**Proteome of Saccharomyces cerevisiae with the FAS2 promoter swapped versus wild type**

The promoter of FAS2 was replaced with a different promoter. FAS2 encodes the alpha subunit of the yeast fatty acid synthase complex. The study asks how the upstream and downstream regulatory elements of subunit genes affect where their mRNAs sit in the cell and how the complex assembles. Whole-cell proteomes of the engineered strain were compared with a wild-type reference by dimethyl labelling.

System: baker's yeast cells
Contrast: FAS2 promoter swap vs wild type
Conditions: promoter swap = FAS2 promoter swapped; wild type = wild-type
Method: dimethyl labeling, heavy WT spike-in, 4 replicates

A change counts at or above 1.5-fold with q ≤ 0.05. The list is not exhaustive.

Of 2025 proteins tested, 2 were higher and 1 lower in “promoter swap” than in “wild type”.

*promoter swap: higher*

| gene name | protein | factor | consistent replicates |
| --- | --- | --- | --- |
| ODC2 | Mitochondrial 2-oxodicarboxylate carrier 2 | 5-fold | 4/4 |
| NQM1 | Transaldolase NQM1 | 2.5-fold | 4/4 |

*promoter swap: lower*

| gene | description | factor | consistent replicates |
| --- | --- | --- | --- |
| ARG1 | Argininosuccinate synthase | 1.8-fold | 4/4 |

A handful of proteins pass the significance test, and FAS2 is not among them. The mitochondrial carrier ODC2 shows the largest rise.